**PDE6C (Cone cGMP-specific 3',5'-cyclic phosphodiesterase subunit alpha') in Homo sapiens**

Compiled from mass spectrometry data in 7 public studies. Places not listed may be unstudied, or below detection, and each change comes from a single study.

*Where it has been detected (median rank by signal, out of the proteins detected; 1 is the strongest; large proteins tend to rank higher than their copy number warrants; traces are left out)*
  heart left ventricle — rank 3700 of 5500 (1 study)
  SH-SY5Y cells — rank 4400 of 6600 (2 studies, 2200 to 6500)
  HepG2 cells — rank 5700 of 8200 (1 study)

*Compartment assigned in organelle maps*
  mitochondrion (UniProt gives cell membrane) — NCI-H1568 cells

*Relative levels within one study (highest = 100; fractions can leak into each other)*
  biliary tract cancer cell lines 100, endometrium cancer cell lines 90, pleura cancer cell lines 68, central nervous system cancer cell lines 67, down to liver cancer cell lines 50

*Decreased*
  PC3 prostate cancer cells vs benign RWPE-1 cells, both in MEM, in human PC3 prostate cancer cells vs human RWPE-1 benign prostate epithelial cells: 1.8× (n=3)